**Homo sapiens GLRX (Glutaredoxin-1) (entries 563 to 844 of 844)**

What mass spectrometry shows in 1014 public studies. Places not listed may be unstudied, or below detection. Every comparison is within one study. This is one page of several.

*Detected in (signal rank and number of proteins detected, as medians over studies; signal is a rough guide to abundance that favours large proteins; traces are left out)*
- embryoid bodies; no. 3200 of 4700 (1 study)
- LS1034 cells; no. 4200 of 7900 (1 study)
- AGS cells; no. 3800 of 6500 (2 studies, 3600 to 4000)
- HEK293 Flp-In cells; no. 4400 of 8400 (1 study)
- OCI-Ly1 cells; no. 4200 of 7900 (1 study)
- iPSC-derived cardiac cells; no. 3900 of 6800 (1 study)
- Hs 578T cells; no. 3600 of 5600 (2 studies, 3500 to 3700)
- iPSC-derived astrocytes (Homo sapiens with JC polyomavirus); no. 4200 of 7600 (1 study)
- PSN1 cells; no. 4500 of 8900 (1 study)
- Huh7 cells (Homo sapiens with Severe acute respiratory syndrome coronavirus 2); no. 3700 of 5900 (2 studies, 2200 to 5200)
- SNU-423 cells; no. 3900 of 6600 (1 study)
- iPSC-derived myoblasts; no. 3700 of 5700 (1 study)
- HPNE cells; no. 3400 of 4900 (1 study)
- HMy2.C1R cells; no. 4300 of 7700 (1 study)
- KBM-7 cells; no. 4300 of 7500 (1 study)
- U251 cells; no. 4000 of 6600 (2 studies, 3100 to 4900)
- SW1990 cells; no. 4200 of 7000 (1 study)
- renal proximal tubular epithelial cells; no. 4300 of 7500 (1 study)
- renal proximal tubular epithelial cells (Homo sapiens with BK polyomavirus); no. 4300 of 7500 (1 study)
- JJN-3 cells; no. 4600 of 8400 (1 study)
- Panc 10.05 cells; no. 3700 of 5500 (1 study)
- Huh7 cells (Homo sapiens with MERS coronavirus); no. 4200 of 6900 (1 study)
- ME-1 cells; no. 3800 of 5800 (1 study)
- iPSC-derived retinal pigment epithelium; no. 4400 of 7600 (1 study)
- metastatic pancreatic ductal adenocarcinoma tumor; no. 4200 of 7000 (1 study)
- kidney tubular epithelial cells; no. 4900 of 9200 (1 study)
- DKFZ-BT40 cells; no. 3800 of 5600 (1 study)
- Calu-3 cells (Homo sapiens with Severe acute respiratory syndrome coronavirus 2); no. 4400 of 7400 (2 studies, 3800 to 5000)
- iPSC-derived neurons; no. 4700 of 8100 (3 studies, 510 to 5600)
- Ewing sarcoma xenograft tumors (Homo sapiens with Mus musculus); no. 3900 of 5600 (1 study)
- OCI-AML5 cells; no. 4000 of 5900 (1 study)
- MCF7 and T47D cells; no. 4500 of 7400 (1 study)
- Huh7 cells (Homo sapiens with SARS coronavirus); no. 4200 of 6500 (1 study)
- SH-SY5Y cells; no. 4700 of 8000 (10 studies, middle half 2800 to 5700)
- KG-1a cells; no. 4100 of 6000 (1 study)
- A673 cells; no. 4200 of 6300 (1 study)
- MCF-7 cells; no. 4400 of 6700 (4 studies, 1500 to 5000)
- BLM cells; no. 4700 of 7700 (1 study)
- OV81.2 cells; no. 4700 of 7200 (1 study)
- DAOY cells; no. 4700 of 7000 (1 study)
- thoracic aorta; no. 4600 of 6800 (1 study)
- NCI-H1975 cells; no. 5000 of 7900 (1 study)
- Flp-In 293 cells; no. 5000 of 7700 (1 study)
- fibroblasts (Homo sapiens with Murine respirovirus); no. 4900 of 7300 (1 study)
- 293T cells (Homo sapiens with Severe acute respiratory syndrome coronavirus 2); no. 5000 of 7600 (1 study)
- 293T cells; no. 5000 of 7600 (1 study)
- Calu-3 cells; no. 5000 of 7400 (1 study)
- A431 cells; no. 5300 of 7900 (1 study)

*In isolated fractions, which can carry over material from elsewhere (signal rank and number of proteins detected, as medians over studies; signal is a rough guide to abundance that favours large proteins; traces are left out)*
- umbilical cord mesenchymal stem cells, extracellular vesicles; no. 24 of 120 (1 study)
- HepaRG cells, culture medium; no. 79 of 640 (1 study)
- IMR-90 cells, soluble fraction; no. 390 of 7100 (1 study)
- liver, S9 fraction; no. 140 of 850 (1 study)
- pancreatic stellate cells, culture medium; no. 220 of 2100 (1 study)
- Caco-2 cells, culture medium; no. 230 of 2000 (1 study)
- hippocampus, lysis buffer extract; no. 360 of 4300 (1 study)
- engineered vascular tissue, soluble extract; no. 500 of 8100 (1 study)
- wound fluid, peptide fraction (<30 kDa filtrate); no. 160 of 840 (1 study)
- neutrophils, cytosol; no. 230 of 1500 (1 study)
- monocyte-derived macrophages, culture medium; no. 180 of 930 (1 study)
- neutrophils, neutrophil extracellular traps; no. 160 of 640 (1 study)
- mesenchymal stromal cells, extracellular vesicles; no. 320 of 2200 (1 study)
- SW480 cells, culture medium; no. 540 of 5100 (1 study)
- colorectal cancer organoids, culture medium; no. 480 of 3700 (1 study)
- seminal plasma, extracellular vesicles; no. 400 of 2200 (1 study)
- LS1034 cells, culture medium; no. 700 of 5700 (1 study)
- MDA-MB-231 cells, membranes; no. 630 of 4300 (1 study)
- urine, extracellular vesicles; no. 470 of 1700 (1 study)
- MDA-MB-231 cells, cytosol; no. 760 of 4200 (1 study)
- stem cells from human exfoliated deciduous teeth, culture medium; no. 610 of 2100 (1 study)
- engineered vascular tissue, ECM-enriched extract (guanidine); no. 1200 of 7800 (1 study)
- myotubes, culture medium; no. 730 of 2500 (1 study)
- iPSC-derived astrocytes, culture medium; no. 850 of 3100 (1 study)
- iPSC-derived cardiac fibroblast matrix, decellularized extracellular matrix; no. 1200 of 5700 (1 study)
- HCT116 cells, cytoplasm; no. 950 of 3200 (1 study)
- foreskin fibroblasts, cytoplasm; no. 1300 of 5900 (1 study)
- hippocampus, RIPA buffer extract; no. 1100 of 4200 (1 study)
- BLaER1 cells, chromatin; no. 1200 of 4800 (1 study)
- fibroblasts, cytosol; no. 1500 of 6100 (1 study)
- NGP cells, plasma membrane; no. 1400 of 5500 (1 study)
- A549 cells, late endosomes (Homo sapiens with Influenza A virus); no. 1600 of 7200 (1 study)
- neuroblastoma xenograft, plasma membrane; no. 1300 of 4400 (1 study)
- fibroblasts, cytosol (Homo sapiens with Murine respirovirus); no. 1500 of 5900 (1 study)
- spinal cord, synaptoneurosomes; no. 1500 of 5500 (1 study)
- A549 cells, early endosomes (Homo sapiens with Influenza A virus); no. 2100 of 7400 (1 study)

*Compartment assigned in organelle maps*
- cytosol; U2OS cells, Flp-In 293 cells, HEK293 cells, SGBS adipocytes, SGBS preadipocytes, iNeurons, A549 cells
- cytoplasm; MRC-5 cells, fibroblasts, liver

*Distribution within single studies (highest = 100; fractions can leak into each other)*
- haematopoietic and lymphoid cancer cell lines 100, liver cancer cell lines 46, thyroid cancer cells 43, pleura cancer cell lines 43, down to esophagus cancer cell lines 10
- HCC1569 cells 100, SK-BR-3 cells 55, HCC1954 cells 44, HCC70 cells 40, down to MCF7 cells 21
- MDA-MB-157 cells 100, HCC38 cells 62, SUM149PT cells 55, HCC1419 cells 54, down to CAL-51 cells 31
- SUM185PE cells 100, HCC2157 cells 24, MDA-MB-231 cells 20, HCC1937 cells 14, down to BT-549 cells 11
- SKM-1 cells 100, RS4;11 cells 72, SD-1 cells 53, Mono-Mac-6 cells 35, down to KG-1a cells 9
- SK-MEL-1 cells 100, A375 cells 89, SH-4 cells 84, G-361 cells 38, down to SK-MEL-3 cells 32
- COG-LL-355h cells 100, COG-LL-402h cells 84, NALL-1 cells 82, Kasumi-9 cells 80, down to HPB-ALL cells 31
- SU.86.86 cells 100, TT cells 69, COR-L24 cells 5, KYSE-270 cells 3
- foreskin fibroblasts 100, 2102Ep cells 43
- Jurkat cells 100, SK-N-AS cells 12, HEK293T cells 11, CAL-33 cells 3
- vertebra 100, skull 69, pelvis 29
- U2OS cells 100, RPE1 cells 19, HCT116 cells 16, HEK293T cells 12
- PLC/PRF/5 cells 100, HuH-1 cells 64, HepG2 cells 59, SNU-182 cells 31, down to HLE cells 2
- Jurkat cells 100, LPS141 cells 83, SK-MEL-2 cells 68, SK-MEL-147 cells 51, down to K562 cells 6
- AsPC-1 cells 100, HPAC cells 61, PANC-1 cells 39, Panc 10.05 cells 32, down to MIA PaCa-2 cells 7
- RKO cells 100, HepG2 cells 58, U2OS cells 32, Jurkat cells 21, down to HEK293 cells 1
- PLC/PRF/5 cells 100, HuH-1 cells 64, HepG2 cells 58, SNU-182 cells 31, down to HLE cells 1
- NCI-H1437 cells culture medium 100, NCI-H23 cells culture medium 9, NCI-H1975 cells culture medium 7
- NBL-S cells 100, NLF cells 50
- pancreatic stellate cells 100, PANC-1 and stellate cell co-culture 14, PANC-1 cells 5
- pancreatic stellate cells 100, PANC-1 and stellate cell co-culture 16, PANC-1 cells 3
- CaOV3 cells 100, ES-2 cells 92, JHOC-5 cells 51, SK-OV-3 cells 24, down to KURAMOCHI cells 11
- fractions of MDA-MB-231 cells: blebbisomes 100, large extracellular vesicles 94, motile vesicles 78, small extracellular vesicles 30

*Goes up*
- BRAF-inhibitor-resistant A375R vs parental A375, both DMSO-treated, in BRAF-inhibitor-resistant human A375R melanoma cells selected with PLX4032 vs human A375 melanoma cells: 2x (n=4)
- NS1 G184R vs NS1 G184 virus (dsRNA-binding mutant, F103/M106 background), in human A549 cells: 1.5x (n=6)
- bleomycin (60 ug/mL, 72 h) vs DMSO control, in human A549 lung adenocarcinoma cells: 1.5x (n=5)
- dexamethasone (1 µM, 48 h) vs untreated, in human A549 lung adenocarcinoma cells: 1.7x (n=4)
- 3D culture vs 2D adherent culture, control shGFP cells, in human A673 Ewing sarcoma cells: 2x (n=3)
- osteogenic induction for 14 days vs growth medium (day 0), mock control cells, in human ASC/TERT1 adipose-derived mesenchymal stem cells carrying an empty vector: 1.9x (n=3)
- 24 h after induction vs uninduced, both DMSO vehicle, in chromatin fraction of human BLaER1 cells: 3.2x (n=3)
- 7 days storage vs immediate processing, citrate tube, in large extracellular vesicles isolated from blood plasma of healthy adults: quantified only in Citrate 7 d (n=3)
- SARS-CoV-2 infection vs mock, both vehicle-treated, in primary normal human bronchial epithelial cells (NHBE) grown in culture: 1.6x (n=6)
- hESC-macrophage engraftment vs no macrophages, day 3, in engineered cardiac microtissues from human embryonic stem cell-derived cardiomyocytes and fibroblasts: 1.9x (n=7)
- day 70 vs day 0 of differentiation, in human cerebral organoids derived from stem cells: 2.5x (n=4)
- day 120 vs day 0 of differentiation, in human cerebral organoids derived from stem cells: 2.7x (n=4)
- 0.1% blood spike-in vs no blood, in cerebrospinal fluid from human donors: 12x (n=4)
- 1% blood spike-in vs no blood, in cerebrospinal fluid from human donors: 360x (n=4)
- inflamed Crohn's disease vs non-IBD control, in colon mucosa from surgical resections of humans: 2.1x (n=8)
- differentiated cells vs stem cells, in differentiated epithelial cells of human colon organoids grown in vitro vs stem cells of human colon organoids grown in vitro: 1.7x (n=3)
- cortical organoids (IDMA medium) vs undifferentiated iPSCs, in 10-week cortical organoids differentiated from human induced pluripotent stem cells vs human induced pluripotent stem cells (UCLiOO017-A-1 line): 3.5x (n=3)
- Plasmax vs EMEM culture medium, in human CRL-1620 brain cancer cells: 1.6x (n=3)
- Torin vs DMSO, in cultured human cells (FamC set): 1.7x (n=4)
- 14 days of differentiation (PBS) vs undifferentiated, in human neural stem cells differentiated in culture for 14 days vs human neural stem cells in culture: 3.3x (n=3)
- rosiglitazone vs solvent control, in adipocytes differentiated in culture from stromal vascular fraction cells of human subcutaneous adipose tissue: 1.9x (n=7)
- active eosinophilic esophagitis vs controls without active disease, in esophageal biopsies from people: 3.4x (n=15)
- doxycycline-induced EWSR1-ERG knockdown vs untreated, in human EW-3 Ewing sarcoma cells with doxycycline-inducible EWSR1-ERG shRNA: 2.9x (n=3)
- 5 µM FRB44 vs untreated, in patient-derived GNS166 glioma stem cells cultured as adherent neural stem cell cultures: 3.4x (n=4)
- 5 µM FRB56 vs untreated, in patient-derived GNS166 glioma stem cells cultured as adherent neural stem cell cultures: 3x (n=4)
- YRDC knockdown vs control knockdown, both in high threonine medium, in human GSC456 glioblastoma stem cells: 1.5x (n=4)
- gefitinib-resistant HCC827/GR vs parental HCC827, in human HCC827 lung adenocarcinoma cells: 4.2x (n=3)
- CSC-enriched spheroids in serum-free 3D culture vs adherent parental cells in serum-containing medium, in human HCT116 colorectal cancer cells: 2.4x (n=3)
- 10 µM tebufenpyrad (24 h) vs DMSO solvent control, in culture medium of differentiated human HepaRG cells: 3.6x (n=3)
- day 12 of HC3X differentiation vs day 0 undifferentiated, in human induced pluripotent stem cells undergoing hepatogenic differentiation: 7.5x (n=4)
- day 20 of HC3X differentiation vs day 0 undifferentiated, in human induced pluripotent stem cells undergoing hepatogenic differentiation: 10x (n=4)
- HNF4A DNA-binding domain deletion vs wild type, at day 9, in hepatic progenitor cells (day 9 of differentiation) derived from human embryonic stem cells: 2.1x (n=4)
- HNF4A SUMO consensus motif mutant (K365R, D367A) vs wild type, at day 9, in hepatic progenitor cells (day 9 of differentiation) derived from human embryonic stem cells: 1.8x (n=4)
- venetoclax-azacitidine resistant subline vs parental, in human HL-60 acute myeloid leukemia cells: 2.4x (n=4)
- PHD2 and GSTP1 double knockout vs control, in human HT29 colorectal cancer cells: 2.2x (n=3)
- ionizing radiation-induced senescence vs proliferating cells, in human hTERT RPE-1 retinal pigment epithelial cells: 3x (n=4)
- Inflachromene (5 days) vs untreated, in proliferative early-passage human IMR90 lung fibroblasts: 4.1x (n=3)
- serum starvation (0.01% FBS, 1 day) vs complete medium, in proliferative early-passage human IMR90 lung fibroblasts: 2.3x (n=3)
- induced hepatocytes vs iPSCs, both control, in induced hepatocytes differentiated from human iPSCs in culture vs human induced pluripotent stem cells: 4.8x (n=5)
- Ngn2-induced neurons (18 days) vs hiPSCs, in human hiPSC-derived Ngn2-induced neurons vs human hiPSCs: 12x (n=2)
- day 2 vs day 0 of neuronal differentiation, in H9 human embryonic stem cells differentiating into induced neurons by NGN2 induction: 1.3x (n=2)
- day 6 vs day 0 of neuronal differentiation, in H9 human embryonic stem cells differentiating into induced neurons by NGN2 induction: 1.6x (n=2)
- day 10 vs day 0 of neuronal differentiation, in H9 human embryonic stem cells differentiating into induced neurons by NGN2 induction: 1.5x (n=2)
- day 12 vs day 0 of neuronal differentiation, in H9 human embryonic stem cells differentiating into induced neurons by NGN2 induction: 2.2x (n=2)
- 9 days of differentiation vs undifferentiated iPSCs, in human iPSC-derived NGN2-induced glial-free excitatory neurons (igNeurons) differentiated from iPSCs: 6.9x (n=3)
- day 40 neurons vs undifferentiated iPSCs, in human iPSC-derived NGN2-induced glial-free excitatory neurons (igNeurons) differentiated from iPSCs: 5x (n=3)
- day 7 of neuronal induction vs undifferentiated iPSCs, in human iPSC-derived cells carrying doxycycline-inducible NGN2, cultured feeder-free: 4.4x (n=3)
- day 14 of neuronal induction vs undifferentiated iPSCs, in human iPSC-derived cells carrying doxycycline-inducible NGN2, cultured feeder-free: 2.6x (n=3)
- Crohn's disease vs healthy control, in intestinal biopsies (ileum or colon) from newly diagnosed, treatment-naive patients and healthy controls: 1.8x (n=67)
- passage 0 vs day 17 of differentiation, in human induced pluripotent stem cells differentiated into keratinocytes in culture: 2.5x (n=5)
- 100 nM PTN vs untreated, in human iPSC-derived microglia-like cells: 1.8x (n=4)
- day 7 of neuronal differentiation vs undifferentiated iPSCs, in human KOLF2.1J iPSCs differentiated into neurons in culture: 1.7x (n=5)
- day 10 of neuronal differentiation vs undifferentiated iPSCs, in human KOLF2.1J iPSCs differentiated into neurons in culture: 4.9x (n=5)
- day 14 of neuronal differentiation vs undifferentiated iPSCs, in human KOLF2.1J iPSCs differentiated into neurons in culture: 4.8x (n=5)
- day 21 of neuronal differentiation vs undifferentiated iPSCs, in human KOLF2.1J iPSCs differentiated into neurons in culture: 4.4x (n=5)
- day 28 of neuronal differentiation vs undifferentiated iPSCs, in human KOLF2.1J iPSCs differentiated into neurons in culture: 4x (n=5)
- day 1 vs day 0 of doxycycline-induced NGN3 differentiation, in human NGN3-inducible iPSC-derived neurons (NGN3m line) differentiated in culture: 1.6x (n=3)
- day 3 vs day 0 of doxycycline-induced NGN3 differentiation, in human NGN3-inducible iPSC-derived neurons (NGN3m line) differentiated in culture: 2x (n=3)
- day 4 of differentiation vs day 0 iPSCs, in human Ff-I01 iPSCs differentiated into hepatocyte-like cells in 2D culture: 2.2x (n=2)
- apical-out suspension culture vs Matrigel culture, both in differentiation medium for 6 days, in human jejunal enteroids derived from adult stem cells: 4.2x (n=4)
- erdafitinib-resistant vs parental, in human JMSU1 bladder cancer cells: 2x (n=3)
- chronic BRAF-inhibitor resistant vs parental, both DMSO-treated, in human K029A melanoma cells: 1.5x (n=3)
- LIN28A overexpression vs empty vector, in human K562 cells stably transduced with a lentiviral vector: 1.5x (n=3)
- differentiation day 4 (96 h) vs proliferating myoblasts (day -1), in immortalized human KM155C25 skeletal muscle satellite cells: 1.5x (n=3)
- hepatocellular carcinoma vs intrahepatic cholangiocarcinoma on normal liver, in fresh-frozen tumour tissue from patients with liver or bile duct cancers: 5.7x (n=6)
- severe alcohol-related hepatitis vs alcohol-related cirrhosis, in RIPA-soluble protein fraction of human liver tissue: 1.6x (n=12)
- palbociclib (7 days) vs DMSO, in serum-containing medium, in human MDA-MB-231 breast cancer cells: 1.8x (n=2)
- palbociclib (7 days) vs DMSO, serum-free medium for the last 24 h, in human MDA-MB-231 breast cancer cells: 1.7x (n=3)
- palbociclib (7 days) vs DMSO, in serum-free culture medium of human MDA-MB-231 breast cancer cells: 1.9x (n=3)
- MDA-MB-231 triple-negative breast cancer cells vs non-tumorigenic MCF-10A cells, in human MDA-MB-231 breast cancer cells vs human MCF-10A breast epithelial cells: 3.6x (n=9)
- formalin-fixed paraffin-embedded vs fresh frozen preservation, in WHO grade I meningioma tumour tissue from patients: 2.2x (n=8)
- PMA (96 h) vs untreated, in human MO3.13 oligodendroglial cell line: 2.6x (n=3)
- PMA vs untreated, in human MO3.13 oligodendroglial cell line: 4.1x (n=3)
- M1 polarization (LPS + IFN-gamma) vs M2 polarization (IL-4 + IL-13), in in vitro polarized macrophages derived from blood monocytes of healthy donors: 1.7x (n=3)
- differentiation medium vs proliferation medium, in immortalized human skeletal muscle cells (7304.1 line) in differentiation medium vs immortalized human skeletal muscle cells (7304.1 line) in proliferation medium: quantified only in differentiated control (n=3)
- IGF1 supplementation vs none, day 5 of differentiation, in primary human myotubes differentiated in culture from skeletal muscle myoblasts in serum-free medium: 2.1x (n=4)
- IGF1 supplementation vs none, day 7 of differentiation, in primary human myotubes differentiated in culture from skeletal muscle myoblasts in serum-free medium: 2x (n=4)
- IGF1 supplementation vs none, day 10 of differentiation, in primary human myotubes differentiated in culture from skeletal muscle myoblasts in serum-free medium: 2.2x (n=4)
- day 10 vs day 1 of differentiation, without IGF1, in primary human myotubes differentiated in culture from skeletal muscle myoblasts in serum-free medium: 1.6x (n=4)
- day 10 vs day 1 of differentiation, with IGF1, in primary human myotubes differentiated in culture from skeletal muscle myoblasts in serum-free medium: 3.1x (n=4)
- RMC-7977 (168 h) vs DMSO, in human PANC-1 pancreatic cancer cells: 1.5x (n=3)
- PC3 prostate cancer cells vs benign RWPE-1 cells, both in MEM, in human PC3 prostate cancer cells vs human RWPE-1 benign prostate epithelial cells: 4.8x (n=3)
- doxycycline-induced EWSR1-FLI1 knockdown vs untreated, in human RD-ES Ewing sarcoma cells with doxycycline-inducible EWSR1-FLI1 shRNA: 1.6x (n=3)
- day 3 vs day 0 of neuronal induction, 2D culture, in human ReNcell neural stem cells differentiated into neurons: 2.5x (n=2)
- day 8 vs day 0 of neuronal induction, 2D culture, in human ReNcell neural stem cells differentiated into neurons: 2.9x (n=2)
- day 18 vs day 0 of neuronal induction, 2D culture, in human ReNcell neural stem cells differentiated into neurons: 2.3x (n=2)
- palbociclib 6 days vs 2 days, in human RPE1 cells arrested in G1 with palbociclib: 1.3x (n=3)
- 10 µM TBBPS vs DMSO (8 days), in in vitro differentiated human SGBS adipocytes: 1.6x (n=4)
- FT671 vs DMSO, undifferentiated, in human SH-SY5Y neuroblastoma cells: 1.5x (n=3)
- retinoic acid in 10% FBS for 6 days vs undifferentiated, in human SH-SY5Y neuroblastoma cells: 2.6x (n=3)
- 5% human serum vs untreated, in human SK-BR-3 breast cancer cells: 1.6x (n=2)
- 10-fold excess cysteine vs complete medium (24 h), in human SKBR3 cells: 4.8x (n=3)
- 7 days after wounding vs 1 day after wounding, in full-thickness skin biopsies from leg wounds of healthy older adults: 1.4x (n=14)
- abrocitinib 4 weeks vs before treatment, lesional skin, in skin tape strips from adults with moderate-to-severe atopic dermatitis, abrocitinib arm: 3.9x (n=11)
- KSR1 knockout vs parental, in human SK-MEL-239 BRAF V600E melanoma cells: 2.1x (n=3)
- periprosthetic joint infection vs non-infectious arthroplasty failure, in sonicate fluid from arthroplasty components removed at revision surgery from people: 3.5x (n=24)
- day 60 vs day 40, in intact dorsal forebrain-enriched telencephalic organoids grown from human H9 embryonic stem cells: 1.5x (n=3)
- Nutlin-3a (24 h) vs DMSO, in parental cells, in human U2OS osteosarcoma cells: 1.9x (n=10)
- Nutlin-3a (24 h) vs DMSO, in RFX7 knock-out cells, in human U2OS osteosarcoma cells: 2x (n=10)
- CKD stage 5 vs CKD stage 1, in urine of adult people: 4.2x (n=9)
- reconditioning with whole blood vs decellularized, in tissue-engineered human veins: 2.6x (n=15)
- severe obesity vs non-obese controls, in visceral abdominal adipose tissue of adults: 1.5x (n=16)
- miR-141 overexpression vs scrambled control, in human WPMY-1 prostate stromal cells: 1.7x (n=3)

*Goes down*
- 22Rv1 prostate cancer cells vs benign RWPE-1 cells, both in MEM, in human 22Rv1 prostate cancer cells vs human RWPE-1 benign prostate epithelial cells: 5.1x (n=3)
- thalidomide-degrader-resistant vs parental, in human A1847 ovarian cancer cells: 1.5x (n=4)
- FLAG-PLIN5 overexpression vs FLAG-β-Gal expression, in human AC16 cardiomyocyte cells stably transduced with FLAG-tagged transgenes: 1.6x (n=3)
- term vs second trimester gestation, in extracellular vesicles isolated from human amniotic fluid: 2.6x (n=6)
- bone marrow (immature) reticulocytes vs circulating reticulocytes, in human bone marrow reticulocytes vs human circulating reticulocytes isolated from peripheral blood: quantified only in circulating reticulocytes (n=4)
- 1% O2 vs 20% O2 for 7 days, in primary human coronary artery endothelial cells cultured for 7 days: 1.5x (n=5)
- 120 days of differentiation vs undifferentiated stem cells, in human neocortex-derived neuroepithelial stem cell cultures: 2.8x (n=2)
- MG132 vs DMSO in complete medium, in human HEK293T cells: 2x (n=4)
- MG132 vs DMSO in cysteine-free medium, in human HEK293T cells: 2.2x (n=4)
- HCMV infection (72 h) vs mock, in wild-type cells, in human HFF-1 foreskin fibroblasts: 2.1x (n=4)
- MG132 (from 2 h after infection) vs no MG132, in vaccinia virus infection at 12 h, in human HFFF-TERT fibroblasts: 1.4x (n=3)
- iPSC 201B7 vs parental dermal fibroblasts, in human induced pluripotent stem cells 201B7 vs human dermal fibroblasts HDF1388 in culture: 6.5x (n=3)
- day 60 vs day 5 of maturation, cTnC D65A mutant, in human iPSC-derived cardiomyocytes: 2.2x (n=3)
- diabetic kidney disease vs non-diseased kidney, in formalin-fixed paraffin-embedded kidney explant tissue from humans: 1.6x (n=5)
- hepatocellular carcinoma tumor vs adjacent non-tumor tissue, in liver tissue from patients with hepatocellular carcinoma: 2.1x (n=124)
- LNCaP prostate cancer cells vs benign RWPE-1 cells, both in MEM, in human LNCaP prostate cancer cells vs human RWPE-1 benign prostate epithelial cells: 1.7x (n=3)
- large cell neuroendocrine carcinoma vs adenocarcinoma, in early-stage non-small cell lung cancer tumours: 1.3x (n=10)
- squamous cell carcinoma vs adenocarcinoma, in primary non-small cell lung tumours from patients: 2.4x (n=24)
- M2 macrophages vs monocytes, in monocyte-derived myeloid cells from healthy human blood donors vs monocytes from healthy human blood donors: 1.7x (n=3)
- long-term estrogen-deprived (LTED) vs parental, both serum-starved and unstimulated, in human MCF7 breast cancer cells: 2.7x (n=3)
- long-term estrogen-deprived (LTED) cells in their own estrogen-free medium vs parental cells in normal medium, in human MCF7 breast cancer cells: 1.8x (n=3)
- CX-5461 (18 h) vs untreated, in human MDA-MB-231 breast cancer cells: 1.9x (n=5)
- KANSL2 overexpression vs empty-vector control, in human NCI-H929 multiple myeloma cells: 1.4x (n=4)
- PRLX-93936 (500 nM, 10 h) vs DMSO, in human PANC-1 pancreatic cancer cells: 1.6x (n=3)
- day 59 duct-like organoids vs day 13 pancreatic progenitors, in pancreatic cells differentiated in vitro from human embryonic stem cell line HUES8: 1.6x (n=3)
- long-term zinc treatment vs untreated, in human PC-3 prostate cancer cells: 1.9x (n=3)
- compound T (48 h) vs DMSO, in human PC3 cells: 3.5x (n=3)
- salivary duct carcinoma vs non-tumoral tissue, in FFPE salivary gland tissue from patients: 2.9x (n=3)
- long-term endurance training vs untrained, in men, in vastus lateralis skeletal muscle of adult men: 1.5x (n=9)
- long-term endurance training vs untrained, in women, in vastus lateralis skeletal muscle of adult women: 1.6x (n=8)
- synovial sarcoma vs undifferentiated pleomorphic sarcoma, in formalin-fixed paraffin-embedded soft tissue sarcoma tumours from patients: 2.3x (n=8)
- SW620 vs SW480 cells, in human SW620 colorectal adenocarcinoma cells vs human SW480 colorectal adenocarcinoma cells: 1.4x (n=3)
- 10 µM ALGERNON (72 h) vs untreated, in human U251 glioblastoma cells: 2x (n=3)
- CPSF6 knockdown vs non-silencing control, both at 39 °C, in human U-2 OS osteosarcoma cells: 1.7x (n=4)
- 32 °C vs 37 °C in non-silencing control cells, in human U-2 OS osteosarcoma cells: 1.6x (n=4)
- 32 °C vs 37 °C in CPSF6 knockdown cells, in human U-2 OS osteosarcoma cells: 1.6x (n=4)
- TNF plus Smac mimetic plus IDN-6556 (7 h) vs untreated, in culture supernatant of human U937 cells: 1.7x (n=4)
- etoposide-resistant WERI-ETOR vs parental WERI-RB1, in human WERI-RB1 retinoblastoma cells: 3.5x (n=5)

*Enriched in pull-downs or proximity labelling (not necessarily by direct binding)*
- FLAG-PLIN5 pull-down vs FLAG-β-Gal pull-down, in anti-FLAG pull-downs from human AC16 cardiomyocytes: quantified only in PLIN5 wt IP (n=3)
- FLAG-PLIN5(Δ461-463) pull-down vs FLAG-β-Gal pull-down, in anti-FLAG pull-downs from human AC16 cardiomyocytes: quantified only in PLIN5 Δ461-463 IP (n=3)
- SH-SZT2 pull-down (starved) vs SH-GFP pull-down, in anti-Strep pull-downs from human HEK293 Flp-In T-REx cells inducibly expressing SH-tagged bait: quantified only in SZT2 starved (n=6)
- APEX2-ULK1 vs APEX2 alone, both with non-targeting siRNA, in APEX2 proximity-labelling streptavidin pull-downs from human HEK293 Flp-In T-REx cells: quantified only in APEX2-ULK1, control siRNA (n=3)
- 3xFLAG-SidL-H571A pull-down vs 3xFLAG-GFP pull-down, in anti-FLAG pull-downs from human HEK293T cells transfected with 3xFLAG-tagged constructs: quantified only in SidL-H571A bait (n=3)

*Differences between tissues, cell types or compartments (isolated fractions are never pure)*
- embryonal carcinoma cells vs foreskin fibroblasts, in Homo sapiens: 2.1x lower (n=3)
- blood outgrowth endothelial cells vs umbilical vein endothelial cells, both untreated, in Homo sapiens: 1.6x higher (n=3)
- density fraction 4 (endo-lysosomal-enriched EVs) vs fraction 1 (plasma membrane-enriched EVs), in extracellular vesicles isolated by density gradient from postmortem brain tissue of individuals with Alzheimer's disease: 4.1x lower (n=8)
- immune-enriched vs tumor-enriched cellular neighborhood, in archival FFPE triple-negative breast cancer tissue, laser-microdissected cellular neighborhoods: 4.4x higher (n=4)
- nucleus vs cytosol, resting cells, in Homo sapiens CD4+ T cells: 5.5x lower (n=3)
- membrane/organelle fraction vs cytosol, resting cells, in Homo sapiens CD4+ T cells: 4.3x lower (n=3)
- isolated cerebral vessels vs bulk cortical tissue, in cortical brain tissue of healthy adult humans: 4.4x lower (n=4)
- DCX-YFP high vs DCX-YFP negative cells, time point 1, in FACS-sorted cells from human cerebral organoids carrying a DCX-YFP reporter: quantified only in DCX high tp1 (n=3)
- fibroblastic foci vs IPF alveoli, in laser-capture microdissected formalin-fixed lung tissue from humans: 7.5x lower (n=12)
- immortalized HCMEC/D3 cells vs primary HBMVEC, in Homo sapiens: 4.6x higher (n=3)
- hepatic stellate cells vs hepatocytes, in Homo sapiens: 2.7x lower (n=3)
- HepG2 cells vs PH5CH hepatocytes, in Homo sapiens: 16x higher (n=3)
- neurites vs somata, wild-type ZNF804A, in Homo sapiens iPSC-derived cortical neurons: 2.6x higher (n=5)
- 100,000 g pellet vs 10,000 g pellet, in extracellular vesicles from conditioned medium of human Jurkat cells: 2.1x higher (n=3)
- KURAMOCHI vs CAOV3 cells, in Homo sapiens: 9.2x lower (n=6)
- liver sinusoidal endothelial cells vs hepatocytes, in Homo sapiens: 3.2x lower (n=3)
- MCF-7 vs HEK293 cells, in Homo sapiens: 5.1x lower (n=3)
- MoVes vs small EVs, in extracellular vesicles from human MDA-MB-231 breast cancer cells: 2.4x higher (n=3)
- hSYN1::dTomato+ neurons vs SOX2::EGFP+ progenitors at day 40, in Homo sapiens: 2.8x higher (n=3)
- hSYN1::dTomato+ neurons vs SOX2::EGFP+ progenitors at day 60, in Homo sapiens: 2.4x higher (n=3)
- hSYN1::dTomato+ neurons vs SOX2::EGFP+ progenitors at day 90, in Homo sapiens: 2x higher (n=3)
- hSYN1::dTomato+ neurons vs SOX2::EGFP+ progenitors at day 120, in Homo sapiens: 2x higher (n=3)
- RKO cells vs iPSCs, in Homo sapiens: 15x higher (n=3)
- type II vs type I fibers, before training, in Homo sapiens skeletal muscle: 2x higher (n=12)
- type II vs type I fibers, before training, in Homo sapiens skeletal muscle: 2.3x higher (n=12)
- skull vs pelvis, in Homo sapiens: 2.4x higher (n=15)
- fibroblast-like synoviocytes vs mesenchymal stromal cells, in Homo sapiens: 2.7x higher (n=5)